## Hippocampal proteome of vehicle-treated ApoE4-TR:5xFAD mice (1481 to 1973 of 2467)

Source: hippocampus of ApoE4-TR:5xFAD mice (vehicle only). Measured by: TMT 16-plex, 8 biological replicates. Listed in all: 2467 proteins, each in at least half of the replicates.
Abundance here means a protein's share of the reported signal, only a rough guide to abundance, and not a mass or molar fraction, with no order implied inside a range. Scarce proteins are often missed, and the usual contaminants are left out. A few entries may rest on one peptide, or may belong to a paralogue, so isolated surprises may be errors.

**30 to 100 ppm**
MCG6979, isoform CRA_a (0610009B22Rik); RIKEN cDNA 2310061I04 gene (2310061I04Rik); Acetoacetyl-CoA synthetase (Aacs); AP2-associated protein kinase 1 (Aak1); Mitochondrial potassium channel ATP-binding subunit (Abcb8); ATP-binding cassette sub-family E member 1 (Abce1); Isoform of Q8VCR7, Protein ABHD14B (Abhd14b); 3-ketoacyl-CoA thiolase A, peroxisomal (Acaa1a); Isoform of Q9D7B6, Acyl-Coenzyme A dehydrogenase family, member 8 (Acad8); Medium-chain acyl-CoA ligase ACSF2, mitochondrial (Acsf2); Acetyl-coenzyme A synthetase 2-like, mitochondrial (Acss1); Adenylate cyclase type 5 (Adcy5); Gamma-adducin (Add3); AH receptor-interacting protein (Aip); Apical junction component 1 homolog (Ajm1); Iron-sulfur cluster assembly 1 homolog, mitochondrial (AK157302); Aldo-keto reductase family 1, member B10 (aldose reductase) (Akr1b10); RAC-alpha serine/threonine-protein kinase (Akt1); Delta-aminolevulinic acid dehydratase (Alad); Aldehyde dehydrogenase family 3 member B1 (Aldh3b1); Delta-1-pyrroline-5-carboxylate dehydrogenase, mitochondrial (Aldh4a1); Alpha-1,3/1,6-mannosyltransferase ALG2 (Alg2); N-acetylglucosamine-6-phosphate deacetylase (Amdhd2); Rabankyrin-5 (Ankfy1); Ankyrin repeat domain 29 (Ankrd29); Acidic leucine-rich nuclear phosphoprotein 32 family member A (Anp32a); Annexin A1 (Anxa1); AP-3 complex subunit mu-1 (Ap3m1).
MICOS complex subunit Mic26 (Apoo); MICOS complex subunit Mic27 (Apool); ADP-ribosylation factor 6 (Arf6); ADP-ribosylation factor GTPase-activating protein 2 (Arfgap2); Brefeldin A-inhibited guanine nucleotide-exchange protein 2 (Arfgef2); Isoform of P59281, DNA segment, Chr 15, Wayne State University 169, expressed, isoform CRA_a (Arhgap39); E3 ubiquitin-protein ligase ARIH1 (Arih1); ADP-ribosylation factor-like protein 1 (Arl1); ADP-ribosylation factor-like protein 8A (Arl8a); Armadillo repeat-containing protein 1 (Armc1); Armadillo repeat-containing protein 10 (Armc10); Isoform of P50429, Arylsulfatase B (Arsb); Argininosuccinate lyase (Asl); Astrotactin-1 (Astn1); Alpha-tubulin N-acetyltransferase 1 (Atat1); Caytaxin (Atcay); ATP synthase F(0) complex subunit j, mitochondrial (Atp5mj); V-type proton ATPase subunit G 1 (Atp6v1g1); Isoform of O70228, Phospholipid-transporting ATPase (Atp9a); Ataxin-10 (Atxn10); Late secretory pathway protein AVL9 homolog (Avl9); BRISC and BRCA1-A complex member 2 (Babam2); BAG family molecular chaperone regulator 4 (Bag4); BAG family molecular chaperone regulator 5 (Bag5); Bcl-2-like protein 1 (Bcl2l1); Biliverdin reductase A (Blvra); BolA-like protein 2 (Bola2); Serine hydrolase BPHL (Bphl).
Serine/threonine-protein kinase B-raf (Braf); BRI3-binding protein (Bri3bp); Complement C4-B (C4b); Voltage-dependent calcium channel subunit alpha-2/delta-3 (Cacna2d3); Voltage-dependent L-type calcium channel subunit beta-3 (Cacnb3); Calcium/calmodulin-dependent protein kinase kinase 1 (Camkk1); Caprin-1 (Caprin1); Isoform of Q9WVG6, Histone-arginine methyltransferase CARM1 (Carm1); Cysteine--tRNA ligase, cytoplasmic (Cars1); Isoform of Q66L44, Voltage-dependent calcium channel beta subunit-associated regulatory protein (Cbarp); Chromobox protein homolog 1 (Cbx1); Chromobox protein homolog 5 (Cbx5); Coiled-coil and C2 domain-containing protein 1A (Cc2d1a); Isoform of P15379, CD44 antigen (Cd44); Phosphatidate cytidylyltransferase 2 (Cds2); Cell cycle exit and neuronal differentiation protein 1 (Cend1); Rab proteins geranylgeranyltransferase component A 1 (Chm); CDGSH iron-sulfur domain-containing protein 2 (Cisd2); Cytoskeleton-associated protein 4 (Ckap4); Citramalyl-CoA lyase, mitochondrial (Clybl); Isoform of Q99KK2, Cytidine monophospho-N-acetylneuraminic acid synthetase (Cmas); UMP-CMP kinase 2, mitochondrial (Cmpk2); Cytochrome c oxidase assembly factor 3 homolog, mitochondrial (Coa3); Bifunctional coenzyme A synthase (Coasy); Catechol O-methyltransferase (Comt); Coatomer subunit beta' (Copb2); Coatomer subunit epsilon (Cope); Coatomer subunit gamma-2 (Copg2).
COP9 signalosome complex subunit 5 (Cops5); COP9 signalosome complex subunit 8 (Cops8); Ubiquinone biosynthesis monooxygenase COQ6, mitochondrial (Coq6); Coronin-7 (Coro7); Cytochrome c oxidase subunit 7A2, mitochondrial (Cox7a2); Copine-1 (Cpne1); Copine-4 (Cpne4); Copine-7 (Cpne7); Cleavage and polyadenylation specificity factor subunit 7 (Cpsf7); Carnitine O-palmitoyltransferase 1, liver isoform (Cpt1a); Cartilage acidic protein 1 (Crtac1); Lambda-crystallin homolog (Cryl1); Isoform of Q8BK63, Casein kinase I isoform alpha (Csnk1a1); Cystatin-B (Cstb); Isoform of Q6PEE2, CBP80/20-dependent translation initiation factor (Ctif); Catenin alpha-1 (Ctnna1); Cathepsin B (Ctsb); Pro-cathepsin H (Ctsh); Cathepsin Z (Ctsz); Cytoplasmic FMR1-interacting protein 1 (Cyfip1); Lanosterol 14-alpha demethylase (Cyp51a1); Cytohesin-3 (Cyth3); Disabled homolog 2-interacting protein (Dab2ip); Diacylglycerol lipase-alpha (Dagla); Lipoamide acyltransferase component of branched-chain alpha-keto acid dehydrogenase complex, mitochondrial (Dbt); Dynactin subunit 3 (Dctn3); Neuronal migration protein doublecortin (Dcx); Aromatic-L-amino-acid decarboxylase (Ddc).
DEAD (Asp-Glu-Ala-Asp) box polypeptide 19b (Ddx19b); Density-regulated protein (Denr); ATP-dependent RNA helicase DHX15 (Dhx15); Disco-interacting protein 2 homolog C (Dip2c); GTP-binding protein Di-Ras1 (Diras1); Disks large-associated protein 4 (Dlgap4); Dynein, axonemal, heavy chain 9 (Dnah9); DnaJ homolog subfamily A member 3, mitochondrial (Dnaja3); Isoform of O89114, DnaJ (Hsp40) homolog, subfamily B, member 5, isoform CRA_a (Dnajb5); DnaJ homolog subfamily C member 7 (Dnajc7); Isoform of Q8CIQ7, Dedicator of cytokinesis protein 3 (Dock3); Dedicator of cytokinesis protein 9 (Dock9); Dolichol-phosphate mannosyltransferase subunit 1 (Dpm1); Dipeptidyl peptidase 2 (Dpp7); Dipeptidyl peptidase 8 (Dpp8); Dipeptidyl peptidase 9 (Dpp9); Isoform of Q91ZU6, Dystonin (Dst); Destrin (Dstn); Isoform of P62627, Dynein light chain roadblock (Dynlrb1); Isoform of Q3UJB9, Enhancer of mRNA decapping 4, isoform CRA_b (Edc4); EGF-like repeat and discoidin I-like domain-containing protein 3 (Edil3); EH domain-containing protein 1 (Ehd1); Eukaryotic translation initiation factor 2A (Eif2a); Eukaryotic translation initiation factor 3 subunit J-B (Eif3j2); Eukaryotic translation initiation factor 4B (Eif4b); Isoform of Q62448, Eukaryotic translation initiation factor 4 gamma 2 (Eif4g2); Isoform of Q80XI3, Eukaryotic translation initiation factor 4 gamma 3 (Eif4g3); Eukaryotic translation initiation factor 5B (Eif5b).
ELAV-like protein 1 (Elavl1); Isoform of P83940, Elongin-C (Eloc); Elongator complex protein 1 (Elp1); Elongator complex protein 4 (Elp4); Echinoderm microtubule-associated protein-like 1 (Eml1); Isoform of Q03173, Protein enabled homolog (Enah); Endonuclease domain-containing 1 protein (Endod1); Isoform of Q8CHU3, Epsin-2 (Epn2); Erlin-1 (Erlin1); ERO1-like protein alpha (Ero1a); Endoplasmic reticulum resident protein 29 (Erp29); Eukaryotic peptide chain release factor subunit 1 (Etf1); Fatty-acid amide hydrolase 1 (Faah); Fatty acid-binding protein 5 (Fabp5); Isoform of Q9WUD8, Fas apoptotic inhibitory molecule 1 (Faim); Protein FAM171A2 (Fam171a2); Protein FAM210A (Fam210a); F-box/LRR-repeat protein 16 (Fbxl16); Peptidyl-prolyl cis-trans isomerase FKBP8 (Fkbp8); Filamin-A (Flna); Formin-2 (Fmn2); Ketosamine-3-kinase (Fn3krp); Protein furry homolog (Fry); Lysosomal alpha-glucosidase (Gaa); Glutamate decarboxylase 2 (Gad2); Isoform of Q99KY4, Cyclin-G-associated kinase (Gak); Polypeptide N-acetylgalactosaminyltransferase 16 (Galnt16); Stalled ribosome sensor GCN1 (Gcn1).
Elongation factor G, mitochondrial (Gfm1); ADP-ribosylation factor-binding protein GGA3 (Gga3); Glutathione hydrolase 7 (Ggt7); Glucose-induced degradation protein 8 homolog (Gid8); Predicted gene 20441 (Gm20441); Predicted gene, 27029 (Gm27029); Predicted gene 45808 (Gm45808); Guanine nucleotide-binding protein-like 1 (Gnl1); Metabotropic glycine receptor (Gpr158); Alanine aminotransferase 1 (Gpt); Glutathione peroxidase 1 (Gpx1); Glutamate receptor ionotropic, NMDA 2A (Grin2a); Metabotropic glutamate receptor 2 (Grm2); Isoform of Q68ED2, Metabotropic glutamate receptor 7 (Grm7); Glutathione reductase, mitochondrial (Gsr); Maleylacetoacetate isomerase (Gstz1); Very-long-chain (3R)-3-hydroxyacyl-CoA dehydratase 3 (Hacd3); Hepatoma-derived growth factor-related protein 3 (Hdgfl3); Haloacid dehalogenase-like hydrolase domain-containing 5 (Hdhd5); HECT domain E3 ubiquitin protein ligase 4 (Hectd4); E3 ubiquitin-protein ligase HECW2 (Hecw2); Hydroxymethylglutaryl-CoA lyase, mitochondrial (Hmgcl); Histamine N-methyltransferase (Hnmt); Isoform of Q99020, Heterogeneous nuclear ribonucleoprotein A/B (Hnrnpab); Isoform of Q9Z130, Heterogeneous nuclear ribonucleoprotein D-like (Hnrnpdl); Heterogeneous nuclear ribonucleoprotein H3 (Hnrnph3); Homer protein homolog 2 (Homer2); Homer protein homolog 3 (Homer3).
Isoform of Q8K3A0, Iron-sulfur cluster co-chaperone protein HscB, mitochondrial (Hscb); Isoform of O08756, 3-hydroxyacyl-CoA dehydrogenase type-2 (Hsd17b10); Estradiol 17-beta-dehydrogenase 11 (Hsd17b11); Inactive hydroxysteroid dehydrogenase-like protein 1 (Hsdl1); Isoform of Q9Z2G9, Oxidoreductase HTATIP2 (Htatip2); Serine protease HTRA2, mitochondrial (Htra2); Isoform of P42859, Huntingtin (Htt); Hyccin 2 (Hycc2); Immunoglobulin-binding protein 1 (Igbp1); Immunoglobulin superfamily member 21 (Igsf21); Interleukin enhancer-binding factor 2 (Ilf2); Iron-sulfur cluster assembly 2 homolog, mitochondrial (Isca2); IST1 homolog (Ist1); Integrin beta-1 (Itgb1); Isoform of Q9Z0R4, Intersectin-1 (Itsn1); Junctophilin-1 (Jph1); Isoform of Q99MN1, Lysine--tRNA ligase (Kars); Potassium voltage-gated channel subfamily A member 2 (Kcna2); ATP-sensitive inward rectifier potassium channel 10 (Kcnj10); Isoform of Q08460, Calcium-activated potassium channel subunit alpha-1 (Kcnma1); BTB/POZ domain-containing protein KCTD16 (Kctd16); Isoform of P28741, Kinesin-like protein (Kif3a); Kinesin heavy chain isoform 5A (Kif5a); KIF-binding protein (Kifbp); Importin subunit alpha-7 (Kpna6); Lysosome-associated membrane glycoprotein 2 (Lamp2); Glutathione S-transferase LANCL1 (Lancl1); Leucine--tRNA ligase, cytoplasmic (Lars1).
Lamin-B1 (Lmnb1); Endoplasmic reticulum junction formation protein lunapark (Lnpk); Isoform of Q505F5, Leucine-rich repeat-containing protein 47 (Lrrc47); Volume-regulated anion channel subunit LRRC8A (Lrrc8a); Leucine-rich repeat transmembrane neuronal protein 1 (Lrrtm1); Latexin (Lxn); Isoform of Q9D7V2, LysM and putative peptidoglycan-binding domain-containing protein 2 (Lysmd2); MAP6 domain-containing protein 1 (Map6d1); MAP7 domain-containing protein 1 (Map7d1); MAP7 domain-containing protein 2 (Map7d2); Microtubule-associated protein 9 (Map9); Mitogen-activated protein kinase 3 (Mapk3); S-adenosylmethionine synthase isoform type-2 (Mat2a); Methylcrotonoyl-CoA carboxylase beta chain, mitochondrial (Mccc2); Calcium uniporter protein, mitochondrial (Mcu); Methyl-CpG-binding protein 2 (Mecp2); Enoyl-[acyl-carrier-protein] reductase, mitochondrial (Mecr); Isoform of A2AWL7, MAX gene-associated protein (Mga); Isoform of O35678, Monoglyceride lipase (Mgll); [F-actin]-monooxygenase MICAL3 (Mical3); MICOS complex subunit MIC13 (Micos13); Protein MON2 homolog (Mon2); Isoform of P63030, Mitochondrial pyruvate carrier (Mpc1); Isoform of Q9R0Q9, Mannose-P-dolichol utilization defect 1 (Mpdu1); Large ribosomal subunit protein uL13m (Mrpl13); Large ribosomal subunit protein uL16m (Mrpl16); Large ribosomal subunit protein bL28m (Mrpl28); Large ribosomal subunit protein mL55 (Mrpl55).
Small ribosomal subunit protein uS7m (Mrps7); Metastasis-associated protein MTA2 (Mta2); Mitochondrial carrier homolog 1 (Mtch1); NADH-ubiquinone oxidoreductase chain 1 (Mtnd1); NADH-ubiquinone oxidoreductase chain 5 (Mtnd5); Isoform of Q60605, Myosin light polypeptide 6 (Myl6); Unconventional myosin-Id (Myo1d); Isoform of Q64331, Unconventional myosin-VI (Myo6); Isoform of Q80UM3, N-alpha-acetyltransferase 15, NatA auxiliary subunit (Naa15); N-acylneuraminate-9-phosphatase (Nanp); Neutral cholesterol ester hydrolase 1 (Nceh1); Cytoplasmic protein NCK2 (Nck2); NADH dehydrogenase [ubiquinone] 1 beta subcomplex subunit 10 (Ndufb10); NADH dehydrogenase [ubiquinone] 1 beta subcomplex subunit 2, mitochondrial (Ndufb2); NADH dehydrogenase [ubiquinone] 1 beta subcomplex subunit 5, mitochondrial (Ndufb5); NADH dehydrogenase [ubiquinone] 1 beta subcomplex subunit 7 (Ndufb7); NADH dehydrogenase [ubiquinone] 1 beta subcomplex subunit 8, mitochondrial (Ndufb8); NADH dehydrogenase [ubiquinone] iron-sulfur protein 6, mitochondrial (Ndufs6); LIM zinc-binding domain-containing Nebulette (Nebl); Nectin-1 (Nectin1); Neurofibromin (Nf1); Isoform of Q8CHT1, Ephexin-1 (Ngef); NIF3-like protein 1 (Nif3l1); Protein NipSnap homolog 3B (Nipsnap3b); Omega-amidase NIT2 (Nit2); Neuroligin-2 (Nlgn2); Neurolysin, mitochondrial (Nln); Nucleoside diphosphate kinase A (Nme1).
Nucleolar protein 3 (Nol3); RNA-binding protein Nova-2 (Nova2); NAD(P)H dehydrogenase [quinone] 1 (Nqo1); Nuclear receptor-binding protein 2 (Nrbp2); Neuropilin-1 (Nrp1); Neurexin-2 (Nrxn2); 5'(3')-deoxyribonucleotidase, cytosolic type (Nt5c); Nucleobindin-1 (Nucb1); Nucleobindin-2 (Nucb2); Diphosphoinositol polyphosphate phosphohydrolase 3-alpha (Nudt10); Nucleoporin 205 (Nup205); OCIA domain-containing protein 2 (Ociad2); Protein O-GlcNAcase (Oga); Noelin (Olfm1); 5-oxoprolinase (Oplah); Oxysterol-binding protein-related protein 8 (Osbpl8); Osteoclast-stimulating factor 1 (Ostf1); Protein kinase C and casein kinase substrate in neurons protein 2 (Pacsin2); Serine/threonine-protein kinase PAK 2 (Pak2); Prenylcysteine oxidase 1 (Pcyox1); Ethanolamine-phosphate cytidylyltransferase (Pcyt2); [Pyruvate dehydrogenase (acetyl-transferring)] kinase isozyme 1, mitochondrial (Pdk1); [Pyruvate dehydrogenase (acetyl-transferring)] kinase isozyme 3, mitochondrial (Pdk3); Isoform of Q3UV70, (Pdp1); Isoform of Q8C437, PEX5-related protein (Pex5l); Phosphoribosylformylglycinamidine synthase (Pfas); Prefoldin subunit 5 (Pfdn5); 6-phosphogluconolactonase (Pgls).
Phosphoacetylglucosamine mutase (Pgm3); Membrane-associated progesterone receptor component 2 (Pgrmc2); Phosphatidylinositol 4-kinase type 2-alpha (Pi4k2a); Phosphoinositide 3-kinase regulatory subunit 4 (Pik3r4); Putative phospholipase B-like 2 (Plbd2); Inactive phospholipase C-like protein 1 (Plcl1); Phosphomannomutase 1 (Pmm1); Mitochondrial-processing peptidase subunit beta (Pmpcb); Probable thioesterase PNKD (Pnkd); Calcium-independent phospholipase A2-gamma (Pnpla8); Inorganic pyrophosphatase 2, mitochondrial (Ppa2); Protein phosphatase 1A (Ppm1a); Protein phosphatase methylesterase 1 (Ppme1); Protein phosphatase 1 regulatory subunit 21 (Ppp1r21); Protein phosphatase 1, regulatory subunit 9A (Ppp1r9a); Isoform of Q8R3Q2, SAPS domain family, member 2, isoform CRA_a (Ppp6r2); Protein kinase C delta type (Prkcd); Pre-mRNA-processing factor 6 (Prpf6); Ribose-phosphate pyrophosphokinase 2 (Prps2); Phosphoribosyl pyrophosphate synthase-associated protein 2 (Prpsap2); Proteasome subunit alpha type-2 (Psma2); Proteasome subunit beta type-1 (Psmb1); Proteasome subunit beta type-2 (Psmb2); 26S proteasome regulatory subunit 10B (Psmc6); 26S proteasome non-ATPase regulatory subunit 10 (Psmd10); 26S proteasome non-ATPase regulatory subunit 12 (Psmd12); 26S proteasome non-ATPase regulatory subunit 9 (Psmd9); Phosphoserine phosphatase (Psph).
Polypyrimidine tract-binding protein 2 (Ptbp2); Phosphatidylinositol 3,4,5-trisphosphate 3-phosphatase and dual-specificity protein phosphatase PTEN (Pten); Prostaglandin E synthase 2 (Ptges2); Prostaglandin reductase 2 (Ptgr2); Prostaglandin reductase-3 (Ptgr3); Protein tyrosine phosphatase type IVA 1 (Ptp4a1); Tyrosine-protein phosphatase non-receptor type 9 (Ptpn9); Isoform of Q8R361, Rab11 family-interacting protein 5 (Rab11fip5); Isoform of P35283, Ras-related protein Rab-12 (Rab12); Ras-related protein Rab-21 (Rab21); Ras-related protein Rab-24 (Rab24); Ras-related protein Rab-3C (Rab3c); Ras-related protein Rab-4A (Rab4a); Ras-related protein Rab-9B (Rab9b); Guanine nucleotide exchange factor MSS4 (Rabif); mRNA export factor (Rae1); Ran GTPase-activating protein 1 (Rangap1); Arginine--tRNA ligase, cytoplasmic (Rars1); RNA-binding protein 12 (Rbm12); RNA-binding protein 39 (Rbm39); Riboflavin kinase (Rfk); Raftlin-2 (Rftn2); Isoform of Q921Q7, Ras and Rab interactor 1 (Rin1); Regulator of microtubule dynamics protein 3 (Rmdn3); RING finger protein 11 (Rnf11); E3 ubiquitin-protein ligase RNF14 (Rnf14); Aminopeptidase B (Rnpep); Isoform of Q7TPD3, Roundabout homolog 2 (Robo2).
Large ribosomal subunit protein eL15 (Rpl15); Isoform of P62717, 60S ribosomal protein L18a (Rpl18a); Large ribosomal subunit protein eL30 (Rpl30); Large ribosomal subunit protein eL38 (Rpl38); Ribosomal protein L9, pseudogene 6 (Rpl9-ps6); Small ribosomal subunit protein eS21 (Rps21); Small ribosomal subunit protein eS26 (Rps26); Isoform of Q8K4Q0, Regulatory-associated protein of mTOR (Rptor); Ras-related GTP-binding protein B (Rragb); RUN and FYVE domain-containing protein 2 (Rufy2); RWD domain-containing protein 1 (Rwdd1); Protein S100-A4 (S100a4); Protein S100-A6 (S100a6); SCY1-like protein 2 (Scyl2); Syntenin-1 (Sdcbp); Succinate dehydrogenase cytochrome b560 subunit, mitochondrial (Sdhc); Semaphorin-4A (Sema4a); Semaphorin-7A (Sema7a); Serpin I2 (Serpini2); Actin-histidine N-methyltransferase (Setd3); Small glutamine-rich tetratricopeptide repeat-containing protein alpha (Sgta); SH3 domain-binding glutamic acid-rich-like protein 3 (Sh3bgrl3); Isoform of Q9JK48, Endophilin-B1 (Sh3glb1); Protein shisa-7 (Shisa7); Serine hydroxymethyltransferase, mitochondrial (Shmt2); Serine/threonine-protein kinase SIK3 (Sik3); Neutral amino acid transporter A (Slc1a4); Mitochondrial dicarboxylate carrier (Slc25a10).
Mitochondrial glutamate carrier 2 (Slc25a18); Sodium-coupled neutral amino acid transporter 3 (Slc38a3); Zinc transporter ZIP10 (Slc39a10); Isoform of Q6X893, Choline transporter-like protein 1 (Slc44a1); Isoform of Q8BTY2, Anion exchange protein (Slc4a7); Sodium- and chloride-dependent GABA transporter 1 (Slc6a1); Cystine/glutamate transporter (Slc7a11); STE20-like serine/threonine-protein kinase (Slk); Stromal membrane-associated protein 2 (Smap2); Sphingomyelin phosphodiesterase (Smpd1); Protein-lysine N-trimethyltransferase SMYD5 (Smyd5); Synaptosomal-associated protein 47 (Snap47); Isoform of Q62417, Sorbin and SH3 domain-containing protein 1 (Sorbs1); Sortilin-related receptor (Sorl1); Cytospin-B (Specc1); Mitochondrial inner membrane m-AAA protease component paraplegin (Spg7); Protein spire homolog 1 (Spire1); Spectrin beta chain (Sptbn4); Sequestosome-1 (Sqstm1); SLIT-ROBO Rho GTPase-activating protein 2 (Srgap2); Sorcin (Sri); Signal recognition particle subunit SRP54 (Srp54); Serine/arginine-rich splicing factor 2 (Srsf2); Serine/arginine-rich splicing factor 7 (Srsf7); Isoform of Q9CY50, Translocon-associated protein subunit alpha (Ssr1); Stomatin-like protein 2, mitochondrial (Stoml2); Striatin (Strn); Striatin-3 (Strn3).
Striatin-4 (Strn4); Isoform of Q8BVI5, Syntaxin-16 (Stx16); Isoform of Q8R3T5, Syntaxin-binding protein 6 (Stxbp6); Sulfotransferase 4A1 (Sult4a1); ATP-dependent RNA helicase SUPV3L1, mitochondrial (Supv3l1); Small VCP/p97-interacting protein (Svip); Synaptotagmin-17 (Syt17); Isoform of Q9R0N7, Synaptotagmin-7 (Syt7); Protein TANC1 (Tanc1); Threonine--tRNA ligase 1, cytoplasmic (Tars1); TBC1 domain family member 10B (Tbc1d10b); Tubulin-folding cofactor B (Tbcb); Tectonin beta-propeller repeat-containing protein 1 (Tecpr1); Transcription factor A, mitochondrial (Tfam); Transferrin receptor protein 1 (Tfrc); Thyroid hormone receptor-associated protein 3 (Thrap3); Mitochondrial import inner membrane translocase subunit Tim29 (Timm29); Triokinase/FMN cyclase (Tkfc); Transmembrane protein 11, mitochondrial (Tmem11); Isoform of Q8BXN9, Transmembrane protein 87A (Tmem87a); Tropomodulin-1 (Tmod1); Thioredoxin-related transmembrane protein 2 (Tmx2); Protein disulfide-isomerase TMX3 (Tmx3); Isoform of P83510, Tnik protein (Tnik); 182 kDa tankyrase-1-binding protein (Tnks1bp1); Isoform of Q9CYZ2, Tumor protein D52-like 2, isoform CRA_d (Tpd52l2); Transformer-2 protein homolog beta (Tra2b); Heat shock protein 75 kDa, mitochondrial (Trap1).
Trafficking protein particle complex subunit 11 (Trappc11); Trafficking protein particle complex subunit 14 (Trappc14); Trafficking protein particle complex subunit 4 (Trappc4); Trafficking protein particle complex subunit 5 (Trappc5); Trafficking protein particle complex 8 (Trappc8); Transcription intermediary factor 1-beta (Trim28); Tripartite motif-containing protein 46 (Trim46); Translin (Tsn); Tetraspanin-7 (Tspan7); Tetratricopeptide repeat protein 1 (Ttc1); Protein tweety homolog 3 (Ttyh3); Tubulin alpha-8 chain (Tuba8); Thioredoxin domain-containing protein 12 (Txndc12); Splicing factor U2AF 65 kDa subunit (U2af2); NEDD8-activating enzyme E1 catalytic subunit (Uba3); Ubiquitin-associated protein 2-like (Ubap2l); Ubiquitin-conjugating enzyme E2 L3 (Ube2l3); Ubiquitin-protein ligase E3A (Ube3a); Ubiquitin-like protein 3 (Ubl3); E3 ubiquitin-protein ligase UBR4 (Ubr4); Ubiquitin carboxyl-terminal hydrolase isozyme L5 (Uchl5); Regulator of nonsense transcripts 1 (Upf1); Cytochrome b-c1 complex subunit 6, mitochondrial (Uqcrh); Isoform of Q80U87, Ubiquitin carboxyl-terminal hydrolase 8 (Usp8); UV radiation resistance-associated protein (Uvrag); Vesicle-associated membrane protein 7 (Vamp7); Vascular cell adhesion protein 1 (Vcam1); Vacuolar protein sorting-associated protein 11 homolog (Vps11).
Intermembrane lipid transfer protein VPS13C (Vps13c); Vacuolar protein sorting-associated protein 18 homolog (Vps18); Vacuolar protein sorting-associated protein 33A (Vps33a); Syndetin (Vps50); Vesicle transport through interaction with t-SNAREs homolog 1B (Vti1b); Actin-binding protein WASF3 (Wasf3); WD repeat-containing protein 26 (Wdr26); WD repeat domain phosphoinositide-interacting protein 4 (Wdr45); WD repeat-containing protein 54 (Wdr54); Isoform of Q3UH66, Serine/threonine-protein kinase WNK2 (Wnk2); Exportin-1 (Xpo1); Exportin-5 (Xpo5); Isoform of Q9EPK7, Exportin-7 (Xpo7); 14-3-3 protein beta/alpha (Ywhab); Zinc finger C2HC domain-containing protein 1A (Zc2hc1a); Zinc finger RNA-binding protein (Zfr); Zinc finger FYVE domain-containing protein 1 (Zfyve1).